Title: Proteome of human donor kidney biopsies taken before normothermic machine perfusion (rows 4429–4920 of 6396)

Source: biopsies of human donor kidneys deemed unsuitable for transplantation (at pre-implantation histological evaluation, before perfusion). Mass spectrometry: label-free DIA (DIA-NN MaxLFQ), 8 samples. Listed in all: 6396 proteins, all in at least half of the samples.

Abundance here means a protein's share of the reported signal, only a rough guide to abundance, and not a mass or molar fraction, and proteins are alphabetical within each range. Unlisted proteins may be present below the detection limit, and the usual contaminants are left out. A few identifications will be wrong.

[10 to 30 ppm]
Lysosomal cobalamin transporter ABCD4 (ABCD4)
Alpha/beta hydrolase domain-containing protein 17B (ABHD17B)
Acyl-coenzyme A synthetase ACSM5, mitochondrial (ACSM5)
Adenylate cyclase type 6 (ADCY6)
Actin filament-associated protein 1-like 2 (AFAP1L2)
1-acyl-sn-glycerol-3-phosphate acyltransferase beta (AGPAT2)
Protein ELYS (AHCTF1)
Aryl hydrocarbon receptor (AHR)
A-kinase anchor protein 13 (AKAP13)
RAC-beta serine/threonine-protein kinase (AKT2)
UDP-N-acetylglucosamine transferase subunit ALG13 (ALG13)
Alpha-1,2-mannosyltransferase ALG9 (ALG9)
Alsin (ALS2)
Anaphase-promoting complex subunit 1 (ANAPC1)
Anaphase-promoting complex subunit 5 (ANAPC5)
Angiopoietin-related protein 2 (ANGPTL2)
Angiopoietin-like protein 8 (ANGPTL8)
Serine/threonine-protein phosphatase 6 regulatory ankyrin repeat subunit B (ANKRD44)
Annexin A9 (ANXA9)
Amyloid beta precursor protein binding family B member 2 (APBB2)
Rho GTPase-activating protein 29 (ARHGAP29)
Rho GTPase-activating protein 31 (ARHGAP31)
Rho guanine nucleotide exchange factor 6 (ARHGEF6)
AT-rich interactive domain-containing protein 1A (ARID1A)
AT-rich interactive domain-containing protein 4B (ARID4B)
Arsenite methyltransferase (AS3MT)
Autophagy-related protein 2 homolog A (ATG2A)
Phospholipid-transporting ATPase IF (ATP11B)
V-type proton ATPase 116 kDa subunit a 2 (ATP6V0A2)
Attractin (ATRN)
5-azacytidine-induced protein 2 (AZI2)
N-acetyllactosaminide beta-1,3-N-acetylglucosaminyltransferase 2 (B3GNT2)
BAG family molecular chaperone regulator 1 (BAG1)
Protein PTHB1 (BBS9)
BH3-interacting domain death agonist (BID)
Bridging integrator 3 (BIN3)
Baculoviral IAP repeat-containing protein 2 (BIRC2)
Bridge-like lipid transfer protein family member 1 (BLTP1)
BRO1 domain-containing protein BROX (BROX)
BSD domain-containing protein 1 (BSDC1)
Transcription factor BTF3 (BTF3)
Uncharacterized protein C1orf50 (C1orf50)
Complement C1r subcomponent (C1R)
Carbonic anhydrase 3 (CA3)
Carbonic anhydrase 5B, mitochondrial (CA5B)
Calcium-dependent secretion activator 2 (CADPS2)
Soluble calcium-activated nucleotidase 1 (CANT1)
Calpain-7 (CAPN7)
Caspase recruitment domain-containing protein 11 (CARD11)
Caskin-2 (CASKIN2)
Caspase-6 (CASP6)
Coiled-coil domain-containing protein 134 (CCDC134)
Coiled-coil domain-containing protein 186 (CCDC186)
Centrosomal protein CCDC61 (CCDC61)
Girdin (CCDC88A)
Coiled-coil domain-containing protein 90B, mitochondrial (CCDC90B)
Cyclin-Y-like protein 1 (CCNYL1)
CD63 antigen (CD63)
Cell division cycle protein 23 homolog (CDC23)
Cdc42 effector protein 4 (CDC42EP4)
Cadherin-related family member 5 (CDHR5)
Cyclin-dependent kinase 14 (CDK14)
Cadherin EGF LAG seven-pass G-type receptor 1 (CELSR1)
Centrosome-associated protein CEP250 (CEP250)
Liver carboxylesterase 1 (CES1)
Chromodomain-helicase-DNA-binding protein 1-like (CHD1L)
Chromodomain-helicase-DNA-binding protein 3 (CHD3)
Cysteine and histidine-rich domain-containing protein 1 (CHORDC1)
Carbohydrate sulfotransferase 14 (CHST14)
CAP-Gly domain-containing linker protein 2 (CLIP2)
CCHC-type zinc finger nucleic acid binding protein (CNBP)
Connector enhancer of kinase suppressor of ras 3 (CNKSR3)
Collagen alpha-1(XXVIII) chain (COL28A1)
Collagen alpha-6(IV) chain (COL4A6)
COMM domain-containing protein 2 (COMMD2)
Oxygen-dependent coproporphyrinogen-III oxidase, mitochondrial (CPOX)
Carnitine O-palmitoyltransferase 1, muscle isoform (CPT1B)
Death domain-containing protein CRADD (CRADD)
Protein disulfide isomerase CRELD1 (CRELD1)
Corticotropin-releasing factor-binding protein (CRHBP)
Cartilage acidic protein 1 (CRTAC1)
Cartilage-associated protein (CRTAP)
Cleavage stimulation factor subunit 1 (CSTF1)
CTD small phosphatase-like protein (CTDSPL)
Alpha-catulin (CTNNAL1)
Procathepsin L (CTSL)
Cortactin-binding protein 2 (CTTNBP2)
Spliceosome-associated protein CWC27 homolog (CWC27)
Uncharacterized protein CXorf38 (CXorf38)
7-alpha-hydroxycholest-4-en-3-one 12-alpha-hydroxylase (CYP8B1)
Disheveled-associated activator of morphogenesis 1 (DAAM1)
DAZ-associated protein 1 (DAZAP1)
DDB1- and CUL4-associated factor 1 (DCAF1)
DDB1- and CUL4-associated factor 7 (DCAF7)
DDB1- and CUL4-associated factor 8 (DCAF8)
Serine/threonine-protein kinase DCLK1 (DCLK1)
Discoidin domain-containing receptor 2 (DDR2)
Probable ATP-dependent RNA helicase DDX10 (DDX10)
ATP-dependent RNA helicase DDX24 (DDX24)
Probable ATP-dependent RNA helicase DDX28 (DDX28)
Putative DENN domain-containing protein 10 B (DENND10P1)
DENN domain-containing protein 1A (DENND1A)
Protein DENND6A (DENND6A)
DNA fragmentation factor subunit alpha (DFFA)
Diacylglycerol kinase alpha (DGKA)
ATP-dependent RNA helicase DHX29 (DHX29)
Putative pre-mRNA-splicing factor ATP-dependent RNA helicase DHX32 (DHX32)
Probable ATP-dependent RNA helicase DHX37 (DHX37)
ATP-dependent RNA helicase DHX8 (DHX8)
Disco-interacting protein 2 homolog C (DIP2C)
DmX-like protein 2 (DMXL2)
DnaJ homolog subfamily B member 14 (DNAJB14)
DnaJ homolog subfamily C member 1 (DNAJC1)
Mitochondrial import inner membrane translocase subunit TIM14 (DNAJC19)
DnaJ homolog subfamily C member 9 (DNAJC9)
Deoxyribonuclease-2-alpha (DNASE2)
2-(3-amino-3-carboxypropyl)histidine synthase subunit 1 (DPH1)
2-(3-amino-3-carboxypropyl)histidine synthase subunit 2 (DPH2)
Dipeptidyl peptidase 8 (DPP8)
Dual specificity protein phosphatase 12 (DUSP12)
Deoxyuridine 5'-triphosphate nucleotidohydrolase, mitochondrial (DUT)
Dynein light chain 2, cytoplasmic (DYNLL2)
ER degradation-enhancing alpha-mannosidase-like protein 3 (EDEM3)
Epidermal growth factor-like protein 7 (EGFL7)
Eukaryotic translation initiation factor 6 (EIF6)
Cytosolic endo-beta-N-acetylglucosaminidase (ENGASE)
Ephrin type-A receptor 2 (EPHA2)
Ephrin type-A receptor 7 (EPHA7)
GTPase Era, mitochondrial (ERAL1)
General transcription and DNA repair factor IIH helicase/translocase subunit XPB (ERCC3)
DNA repair endonuclease XPF (ERCC4)
DNA excision repair protein ERCC-5 (ERCC5)
Ena/VASP-like protein (EVL)
Exonuclease 3'-5' domain-containing protein 2 (EXD2)
Exocyst complex component 8 (EXOC8)
Exosome complex component RRP45 (EXOSC9)
Protein phosphatase EYA3 (EYA3)
Prothrombin (F2)
Protein NOXP20 (FAM114A1)
Protein FAM185A (FAM185A)
FAST kinase domain-containing protein 1, mitochondrial (FASTKD1)
Fibulin-2 (FBLN2)
F-box only protein 3 (FBXO3)
F-box/WD repeat-containing protein 9 (FBXW9)
Flap endonuclease 1 (FEN1)
Fibroblast growth factor 2 (FGF2)
FHF complex subunit HOOK-interacting protein 1B (FHIP1B)
Polyphosphoinositide phosphatase (FIG4)
Formin-binding protein 1 (FNBP1)
Glutamate carboxypeptidase 2 (FOLH1)
Alpha-(1,6)-fucosyltransferase (FUT8)
Gamma-aminobutyric acid receptor-associated protein (GABARAP)
Polypeptide N-acetylgalactosaminyltransferase 12 (GALNT12)
Growth arrest-specific protein 6 (GAS6)
Transcriptional repressor p66-alpha (GATAD2A)
Lysophospholipase D GDPD1 (GDPD1)
GDP-D-glucose phosphorylase 1 (GDPGP1)
GRB10-interacting GYF protein 1 (GIGYF1)
GTPase IMAP family member 8 (GIMAP8)
GMP reductase 1 (GMPR)
Guanine nucleotide-binding protein subunit beta-like protein 1 (GNB1L)
Growth factor receptor-bound protein 14 (GRB14)
General transcription factor IIH subunit 2-like protein (GTF2H2C)
General transcription factor 3C polypeptide 2 (GTF3C2)
Histone H1.10 (H1-10)
HEAT repeat-containing protein 1 (HEATR1)
HEAT repeat-containing protein 3 (HEATR3)
Probable E3 ubiquitin-protein ligase HECTD4 (HECTD4)
Protein HID1 (HID1)
HLA class I histocompatibility antigen, B alpha chain (HLA-B)
Porphobilinogen deaminase (HMBS)
Histone PARylation factor 1 (HPF1)
BLOC-2 complex member HPS6 (HPS6)
Sarcoplasmic reticulum histidine-rich calcium-binding protein (HRC)
L-fucose dehydrogenase (HSD17B14)
3 beta-hydroxysteroid dehydrogenase type 7 (HSD3B7)
Alpha-L-iduronidase (IDUA)
Interferon-induced 35 kDa protein (IFI35)
Intraflagellar transport protein 122 homolog (IFT122)
Intraflagellar transport protein 88 homolog (IFT88)
Immunoglobulin-binding protein 1 (IGBP1)
Insulin-like growth factor 1 receptor (IGF1R)
Immunoglobulin heavy variable 3-49 (IGHV3-49)
Immunoglobulin lambda variable 1-47 (IGLV1-47)
Immunoglobulin lambda variable 3-9 (IGLV3-9)
Protein Red (IK)
Interleukin-6 receptor subunit beta (IL6ST)
U3 small nucleolar ribonucleoprotein protein IMP3 (IMP3)
Phosphatidylinositol 3,4,5-trisphosphate 5-phosphatase 1 (INPP5D)
Integrator complex subunit 1 (INTS1)
Integrator complex subunit 11 (INTS11)
Integrator complex subunit 13 (INTS13)
Integrator complex subunit 8 (INTS8)
Importin-13 (IPO13)
IQ motif and SEC7 domain-containing protein 1 (IQSEC1)
Inositol 1,4,5-triphosphate receptor associated 1 (IRAG1)
Immunoglobulin superfamily containing leucine-rich repeat protein (ISLR)
Integrin beta-8 (ITGB8)
Inosine triphosphate pyrophosphatase (ITPA)
Katanin p60 ATPase-containing subunit A-like 1 (KATNAL1)
ATP-sensitive inward rectifier potassium channel 10 (KCNJ10)
BTB/POZ domain-containing protein KCTD21 (KCTD21)
Lysine-specific demethylase 3B (KDM3B)
Lysine-specific demethylase 6A (KDM6A)
Kelch-like ECH-associated protein 1 (KEAP1)
Kelch-like protein 9 (KLHL9)
Laminin subunit alpha-3 (LAMA3)
Low-density lipoprotein receptor (LDLR)
Inner nuclear membrane protein Man1 (LEMD3)
LETM1 domain-containing protein 1 (LETMD1)
Galectin-2 (LGALS2)
Galectin-9 (LGALS9)
DNA ligase 3 (LIG3)
Leukocyte immunoglobulin-like receptor subfamily B member 5 (LILRB5)
Phosphatidate phosphatase LPIN3 (LPIN3)
DISP complex protein LRCH3 (LRCH3)
Luc7-like protein 3 (LUC7L3)
Leucine zipper putative tumor suppressor 3 (LZTS3)
Macoilin (MACO1)
MAP kinase-activating death domain protein (MADD)
Membrane-associated guanylate kinase, WW and PDZ domain-containing protein 1 (MAGI1)
Mucosa-associated lymphoid tissue lymphoma translocation protein 1 (MALT1)
Mannosyl-oligosaccharide 1,2-alpha-mannosidase IB (MAN1A2)
Microtubule-associated protein 1A (MAP1A)
Dual specificity mitogen-activated protein kinase kinase 3 (MAP2K3)
Mitogen-activated protein kinase 3 (MAPK3)
Microtubule-associated protein RP/EB family member 3 (MAPRE3)
Myristoylated alanine-rich C-kinase substrate (MARCKS)
MAP/microtubule affinity-regulating kinase 3 (MARK3)
Mannan-binding lectin serine protease 2 (MASP2)
Mitochondrial antiviral-signaling protein (MAVS)
Acyl-coenzyme A thioesterase MBLAC2 (MBLAC2)
Guanine nucleotide exchange factor DBS (MCF2L)
DNA replication licensing factor MCM5 (MCM5)
Mini-chromosome maintenance complex-binding protein (MCMBP)
Tyrosine-protein kinase Mer (MERTK)
Hepatocyte growth factor receptor (MET)
Beta-1,3-N-acetylglucosaminyltransferase manic fringe (MFNG)
Alpha-1,6-mannosyl-glycoprotein 2-beta-N-acetylglucosaminyltransferase (MGAT2)
Alpha-1,3-mannosyl-glycoprotein 4-beta-N-acetylglucosaminyltransferase A (MGAT4A)
Alpha-1,3-mannosyl-glycoprotein 4-beta-N-acetylglucosaminyltransferase B (MGAT4B)
Mitochondrial dynamics protein MIEF1 (MIEF1)
Mesoderm induction early response protein 1 (MIER1)
DNA mismatch repair protein Mlh1 (MLH1)
Target of rapamycin complex subunit LST8 (MLST8)
ATPase MORC2 (MORC2)
M-phase phosphoprotein 8 (MPHOSPH8)
rRNA methyltransferase 1, mitochondrial (MRM1)
Large ribosomal subunit protein mL40 (MRPL40)
Large ribosomal subunit protein uL29m (MRPL47)
Large ribosomal subunit protein mL48 (MRPL48)
Mitochondrial ribosome-associated GTPase 1 (MTG1)
Myotubularin-related protein 11 (MTMR11)
Myotubularin-related protein 12 (MTMR12)
MYG1 exonuclease (MYG1)
Myogenesis-regulating glycosidase (MYORG)
NEDD4-binding protein 1 (N4BP1)
N-alpha-acetyltransferase 16, NatA auxiliary subunit (NAA16)
N-alpha-acetyltransferase 30 (NAA30)
NGFI-A-binding protein 2 (NAB2)
N-acyl-phosphatidylethanolamine-hydrolyzing phospholipase D (NAPEPLD)
F-box only protein 50 (NCCRP1)
Nuclear receptor coactivator 7 (NCOA7)
Nuclear receptor corepressor 1 (NCOR1)
Neuronal calcium sensor 1 (NCS1)
Nucleoporin NDC1 (NDC1)
Nuclear distribution protein nudE homolog 1 (NDE1)
Adaptin ear-binding coat-associated protein 1 (NECAP1)
Neurofibromin (NF1)
Nuclear factor of activated T-cells 5 (NFAT5)
Nuclear factor 1 B-type (NFIB)
Nuclear factor 1 X-type (NFIX)
Ephexin-1 (NGEF)
Nipped-B-like protein (NIPBL)
Nucleolar protein 11 (NOL11)
Nucleolar protein 6 (NOL6)
Nucleolar and coiled-body phosphoprotein 1 (NOLC1)
Carboxyl-terminal PDZ ligand of neuronal nitric oxide synthase protein (NOS1AP)
Nuclear receptor subfamily 2 group C member 2 (NR2C2)
Nuclear receptor subfamily 2 group F member 6 (NR2F6)
Glucocorticoid receptor (NR3C1)
Nuclear receptor-interacting protein 2 (NRIP2)
Cleavage and polyadenylation specificity factor subunit 5 (NUDT21)
Nuclear pore complex protein Nup50 (NUP50)
Obscurin-like protein 1 (OBSL1)
Outer dense fiber protein 2 (ODF2)
Opioid growth factor receptor (OGFR)
Esterase OVCA2 (OVCA2)
Palmdelphin (PALMD)
Partitioning defective 6 homolog beta (PARD6B)
PAX3- and PAX7-binding protein 1 (PAXBP1)
Pericentrin (PCNT)
Retinal rod rhodopsin-sensitive cGMP 3',5'-cyclic phosphodiesterase subunit delta (PDE6D)
Phagosome assembly factor 1 (PHAF1)
Phosphatidylinositol 4-kinase type 2-beta (PI4K2B)
Phosphatidylinositol 4-kinase beta (PI4KB)
GPI ethanolamine phosphate transferase 2, catalytic subunit (PIGG)
Phosphoinositide 3-kinase adapter protein 1 (PIK3AP1)
Phosphatidylinositol 4,5-bisphosphate 3-kinase catalytic subunit alpha isoform (PIK3CA)
Cytosolic phospholipase A2 (PLA2G4A)
Phospholipase A and acyltransferase 3 (PLAAT3)
Inactive phospholipase C-like protein 2 (PLCL2)
Pleckstrin homology domain-containing family A member 2 (PLEKHA2)
Pleckstrin homology domain-containing family M member 2 (PLEKHM2)
Pleckstrin homology domain-containing family O member 2 (PLEKHO2)
Protein O-glucosyltransferase 2 (POGLUT2)
Pogo transposable element with ZNF domain (POGZ)
DNA polymerase delta catalytic subunit (POLD1)
DNA-directed RNA polymerase I subunit RPA2 (POLR1B)
DNA-directed RNA polymerase II subunit RPB7 (POLR2G)
DNA-directed RNA polymerase III subunit RPC1 (POLR3A)
Protein O-linked-mannose beta-1,2-N-acetylglucosaminyltransferase 1 (POMGNT1)
POU domain, class 2, transcription factor 1 (POU2F1)
Protein phosphatase inhibitor 2 (PPP1R2)
Neurabin-1 (PPP1R9A)
Serine/threonine-protein phosphatase 2A 55 kDa regulatory subunit B delta isoform (PPP2R2D)
Serine/threonine-protein phosphatase 6 regulatory subunit 1 (PPP6R1)
Peptidylprolyl isomerase domain and WD repeat-containing protein 1 (PPWD1)
Proline-rich protein PRCC (PRCC)
5'-AMP-activated protein kinase subunit beta-2 (PRKAB2)
Serine/threonine-protein kinase D1 (PRKD1)
U4/U6 small nuclear ribonucleoprotein Prp3 (PRPF3)
Pre-mRNA-processing factor 39 (PRPF39)
Serine protease 23 (PRSS23)
Proteasome subunit alpha type-7 (PSMA7)
26S proteasome non-ATPase regulatory subunit 9 (PSMD9)
Proteasome assembly chaperone 1 (PSMG1)
Prostaglandin reductase 3 (PTGR3)
Protein-tyrosine kinase 2-beta (PTK2B)
6-pyruvoyl tetrahydrobiopterin synthase (PTS)
PX domain-containing protein 1 (PXDC1)
Glycogen phosphorylase, muscle form (PYGM)
Glutaminyl-peptide cyclotransferase-like protein (QPCTL)
Glutamyl-tRNA(Gln) amidotransferase subunit A, mitochondrial (QRSL1)
Ras-related protein Rab-10 (RAB10)
Rab11 family-interacting protein 1 (RAB11FIP1)
Ras-related protein Rab-19 (RAB19)
Ras-related protein Rab-28 (RAB28)
Ras-related protein Rab-3D (RAB3D)
Rab-like protein 2A (RABL2A)
Ran-binding protein 9 (RANBP9)
Ras association domain-containing protein 4 (RASSF4)
Retinoblastoma-associated protein (RB1)
Retinoblastoma-binding protein 5 (RBBP5)
RNA-binding protein 15 (RBM15)
Splicing factor 45 (RBM17)
RNA-binding protein 26 (RBM26)
RNA-binding protein 33 (RBM33)
DNA-binding protein REPIN1 (REPIN1)
RalBP1-associated Eps domain-containing protein 2 (REPS2)
Replication factor C subunit 4 (RFC4)
Ral guanine nucleotide dissociation stimulator-like 3 (RGL3)
Rhomboid-related protein 4 (RHBDD1)
Serine/threonine-protein kinase RIO3 (RIOK3)
Ribosomal oxygenase 2 (RIOX2)
Receptor-interacting serine/threonine-protein kinase 4 (RIPK4)
Rho family-interacting cell polarization regulator 1 (RIPOR1)
2-5A-dependent ribonuclease (RNASEL)
mRNA cap guanine-N(7) methyltransferase (RNMT)
Ribonuclease P protein subunit p40 (RPP40)
Ribosomal protein S6 kinase alpha-5 (RPS6KA5)
Ribosomal RNA processing protein 1 homolog B (RRP1B)
SUMO-activating enzyme subunit 1 (SAE1)
Histone deacetylase complex subunit SAP130 (SAP130)
SAP30-binding protein (SAP30BP)
Epithelial sodium channel subunit gamma (SCNN1G)
Secernin-1 (SCRN1)
Protein SDA1 homolog (SDAD1)
SEC14-like protein 1 (SEC14L1)
Protein sel-1 homolog 1 (SEL1L)
Sentrin-specific protease 3 (SENP3)
Histone-lysine N-methyltransferase SETD1A (SETD1A)
Serine/threonine-protein kinase Sgk3 (SGK3)
SH3 domain-containing protein 19 (SH3D19)
SH3 and multiple ankyrin repeat domains protein 3 (SHANK3)
Sialoadhesin (SIGLEC1)
Tyrosine-protein phosphatase non-receptor type substrate 1 (SIRPA)
Src kinase-associated phosphoprotein 2 (SKAP2)
Sialin (SLC17A5)
Long-chain fatty acid transport protein 3 (SLC27A3)
Equilibrative nucleoside transporter 1 (SLC29A1)
Sodium- and chloride-dependent creatine transporter 1 (SLC6A8)
Sodium/hydrogen exchanger 3 (SLC9A3)
Sodium/hydrogen exchanger 9 (SLC9A9)
Slit homolog 2 protein (SLIT2)
SWI/SNF-related matrix-associated actin-dependent regulator of chromatin subfamily A member 4 (SMARCA4)
SWI/SNF complex subunit SMARCC1 (SMARCC1)
Sphingomyelin phosphodiesterase 4 (SMPD4)
SNF-related serine/threonine-protein kinase (SNRK)
U2 small nuclear ribonucleoprotein B'' (SNRPB2)
Sorting nexin-33 (SNX33)
Son of sevenless homolog 1 (SOS1)
Spatacsin (SPG11)
Steroid receptor RNA activator 1 (SRA1)
Helicase SRCAP (SRCAP)
SLIT-ROBO Rho GTPase-activating protein 1 (SRGAP1)
SLIT-ROBO Rho GTPase-activating protein 2 (SRGAP2)
SRSF protein kinase 1 (SRPK1)
Serine/arginine-rich splicing factor 11 (SRSF11)
Beta-galactoside alpha-2,6-sialyltransferase 1 (ST6GAL1)
STARD3 N-terminal-like protein (STARD3NL)
StAR-related lipid transfer protein 7, mitochondrial (STARD7)
Serine/threonine-protein kinase 16 (STK16)
Stonin-2 (STON2)
Striatin-4 (STRN4)
Steryl-sulfatase (STS)
Syntaxin-16 (STX16)
TGF-beta-activated kinase 1 and MAP3K7-binding protein 2 (TAB2)
TGF-beta-activated kinase 1 and MAP3K7-binding protein 3 (TAB3)
Transcription initiation factor TFIID subunit 6 (TAF6)
TAF6-like RNA polymerase II p300/CBP-associated factor-associated factor 65 kDa subunit 6L (TAF6L)
TRAF family member-associated NF-kappa-B activator (TANK)
Serine/threonine-protein kinase TAO1 (TAOK1)
Tubulin-specific chaperone E (TBCE)
Tubulin-specific chaperone cofactor E-like protein (TBCEL)
F-box-like/WD repeat-containing protein TBL1XR1 (TBL1XR1)
Ribosome quality control complex subunit TCF25 (TCF25)
Tyrosyl-DNA phosphodiesterase 2 (TDP2)
Tudor domain-containing protein 7 (TDRD7)
Tectonin beta-propeller repeat-containing protein 1 (TECPR1)
Very-long-chain enoyl-CoA reductase (TECR)
Telomeric repeat-binding factor 2 (TERF2)
Dimethyladenosine transferase 1, mitochondrial (TFB1M)
Transforming growth factor beta receptor type 3 (TGFBR3)
Thrombomodulin (THBD)
Threonine synthase-like 2 (THNSL2)
THO complex subunit 5 (THOC5)
Thrombospondin type-1 domain-containing protein 7A (THSD7A)
Metalloproteinase inhibitor 2 (TIMP2)
Tight junction protein ZO-3 (TJP3)
Transmembrane protein 176B (TMEM176B)
Tumor necrosis factor alpha-induced protein 8 (TNFAIP8)
Tumor necrosis factor ligand superfamily member 12 (TNFSF12)
Two pore channel protein 2 (TPCN2)
Protein-tyrosine sulfotransferase 1 (TPST1)
TNF receptor-associated factor 2 (TRAF2)
TNF receptor-associated factor 3 (TRAF3)
TNF receptor-associated factor 6 (TRAF6)
Trafficking protein particle complex subunit 10 (TRAPPC10)
Trafficking protein particle complex subunit 4 (TRAPPC4)
E3 ubiquitin-protein ligase TRIM33 (TRIM33)
E3 ubiquitin-protein ligase TRIM4 (TRIM4)
E3 ubiquitin-protein ligase TRIM65 (TRIM65)
tRNA (guanine(37)-N(1))-methyltransferase (TRMT5)
tRNA (adenine(58)-N(1))-methyltransferase, mitochondrial (TRMT61B)
tRNA 2'-phosphotransferase 1 (TRPT1)
Pseudouridylate synthase TRUB1 (TRUB1)
Hamartin (TSC1)
TSC22 domain family protein 2 (TSC22D2)
Tetraspanin-15 (TSPAN15)
Tetratricopeptide repeat protein 21B (TTC21B)
Tetratricopeptide repeat protein 39B (TTC39B)
Tetratricopeptide repeat protein 7A (TTC7A)
Gamma-taxilin (TXLNG)
Tyrosine-protein kinase receptor TYRO3 (TYRO3)
Peroxisomal leader peptide-processing protease (TYSND1)
Ubiquitin-associated protein 1 (UBAP1)
Ubiquitin-conjugating enzyme E2 H (UBE2H)
Ubiquilin-2 (UBQLN2)
UBX domain-containing protein 7 (UBXN7)
UDP-glucose:glycoprotein glucosyltransferase 2 (UGGT2)
Uracil phosphoribosyltransferase homolog (UPRT)
Upstream stimulatory factor 1 (USF1)
Ubiquitin carboxyl-terminal hydrolase 25 (USP25)
U3 small nucleolar RNA-associated protein 18 homolog (UTP18)
Small subunit processome component 20 homolog (UTP20)
UV radiation resistance-associated gene protein (UVRAG)
Protein virilizer homolog (VIRMA)
Very low-density lipoprotein receptor (VLDLR)
Vacuolar ATPase assembly protein VMA12 (VMA12)
WD repeat-containing protein 19 (WDR19)
pre-mRNA 3' end processing protein WDR33 (WDR33)
WD repeat-containing protein 35 (WDR35)
WD repeat, SAM and U-box domain-containing protein 1 (WDSUB1)
WAS/WASL-interacting protein family member 1 (WIPF1)
WW domain-containing transcription regulator protein 1 (WWTR1)
Pre-mRNA-splicing factor SYF1 (XAB2)
E3 ubiquitin-protein ligase XIAP (XIAP)
Exportin-4 (XPO4)
5'-3' exoribonuclease 1 (XRN1)
Splicing factor YJU2 (YJU2)
Synaptobrevin homolog YKT6 (YKT6)
Zinc finger CCCH domain-containing protein 11A (ZC3H11A)
Probable ribonuclease ZC3H12C (ZC3H12C)
Zinc finger CCCH domain-containing protein 14 (ZC3H14)
Palmitoyltransferase ZDHHC20 (ZDHHC20)
Zinc finger matrin-type protein 2 (ZMAT2)
Zinc finger MYM-type protein 4 (ZMYM4)
MYND-type zinc finger-containing chromatin reader ZMYND8 (ZMYND8)
Zinc finger protein 24 (ZNF24)
Zinc finger protein 830 (ZNF830)
Zinc finger protein ZPR1 (ZPR1)